**Peroxidase 51 (PER51), Arabidopsis thaliana**

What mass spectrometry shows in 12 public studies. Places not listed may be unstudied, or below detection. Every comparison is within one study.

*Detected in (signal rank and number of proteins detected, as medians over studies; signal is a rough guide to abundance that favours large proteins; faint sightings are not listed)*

- seedling | no. 2300 of 5400 (4 studies, 1600 to 2900)
- whole plant | no. 3400 of 8500 (2 studies, 3100 to 3700)

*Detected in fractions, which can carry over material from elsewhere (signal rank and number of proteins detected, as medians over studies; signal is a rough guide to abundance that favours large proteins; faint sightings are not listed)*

- leaf, apoplastic fluid | no. 85 of 1300 (1 study)
- leaf apoplast, apoplastic fluid (Arabidopsis thaliana with Albugo candida) | no. 250 of 2000 (1 study)
- leaf apoplast, apoplastic fluid | no. 260 of 1400 (2 studies, 180 to 340)
- leaf apoplast, apoplastic fluid (Arabidopsis thaliana with Albugo laibachii) | no. 420 of 2000 (1 study)

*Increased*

- ciaf1-1 mutant vs wild type Col-0 — leaves of mature rosette of Arabidopsis thaliana — 1.4-fold (n=2)
- var1-1 mutant vs wild type, under cold stress at 12 °C — whole Arabidopsis thaliana plants — quantified only in var1 cold (n=3)
- carbon starvation vs control with carbon — Arabidopsis thaliana Col-0 plants — 4-fold (n=4)
- nitrogen starvation vs control with nitrogen — Arabidopsis thaliana Col-0 plants — 1.8-fold (n=4)
- carbon starvation vs control with carbon, in atg5 knockout — Arabidopsis thaliana plants — 2.9-fold (n=4)
- nitrogen starvation vs control with nitrogen, in atg5 knockout — Arabidopsis thaliana plants — 4.7-fold (n=4); this study has 3 more such comparisons

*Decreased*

- 10 mM KNO3 vs 1 mM KNO3, in anac mutant — roots of 11-day-old Arabidopsis thaliana seedlings — 2.4-fold (n=3)